Compounds identified in culture supernatant of Staphylococcus aureus USA300 grown in RPMI with 10% LB

Staphylococcus aureus USA300, a community-associated methicillin-resistant strain, was grown in RPMI cell-culture medium supplemented with 10% LB broth. Cell-free culture supernatant was collected at intervals over roughly three and a half hours of growth, with and without the beta-lactam antibiotic nafcillin, and analysed by reverse-phase LC-MS/MS. Compounds were named by matching fragment spectra to public libraries. Samples from all time points and both treatments are considered together here.

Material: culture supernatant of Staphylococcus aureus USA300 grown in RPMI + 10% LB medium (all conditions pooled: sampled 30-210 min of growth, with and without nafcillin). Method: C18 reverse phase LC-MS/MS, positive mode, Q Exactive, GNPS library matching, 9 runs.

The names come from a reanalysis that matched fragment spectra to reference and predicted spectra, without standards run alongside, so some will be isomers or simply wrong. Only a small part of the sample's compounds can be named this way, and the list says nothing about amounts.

Compound	Runs identified in
cyclo(Tyr-Pro)	9/9
Tyrosyl-proline	9/9
Valylproline	8/9
Cyclo(Trp-Pro)	5/9
Asp-Phe	4/9
Serylphenylalanine	4/9
Val-Pro-Pro	4/9
Asparaginyl-phenylalanine	3/9
Gly-Tyr	3/9
Glycyl-phenylalanine	3/9
Kynurenine	3/9
N6-Succinyladenosine	3/9
Phe-C4:0	3/9
Pyroglutamyl-Met	3/9
Val-Glu	2/9
Val-Trp	2/9
Val-Tyr	2/9

Most of the named compounds are short peptides, many containing proline, tyrosine or phenylalanine, along with the cyclic dipeptides cyclo(Tyr-Pro) and cyclo(Trp-Pro). The LB portion of the medium contains tryptone and yeast extract, which are rich in peptides, so some of these may come from the medium rather than from the bacteria. N6-succinyladenosine is a by-product of purine synthesis, and kynurenine comes from tryptophan breakdown.